Title: Sus scrofa myozenin-3 isoform X2 (XP_020937987.1)

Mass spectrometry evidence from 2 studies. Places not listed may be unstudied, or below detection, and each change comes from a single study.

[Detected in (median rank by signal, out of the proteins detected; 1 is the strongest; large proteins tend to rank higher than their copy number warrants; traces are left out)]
triceps brachii muscle	rank 140 of 950 (1 study)
biceps femoris muscle	rank 160 of 910 (1 study)
skeletal muscle	rank 350 of 1800 (2 studies, 250 to 440)
skeletal muscle (upper arm)	rank 380 of 1600 (1 study)
skeletal muscle (thigh)	rank 400 of 1700 (1 study)

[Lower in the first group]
skeletal muscle of domestic pigs | DMD exon 52 deletion vs wild type, 4 months old | 1.6x (n=4)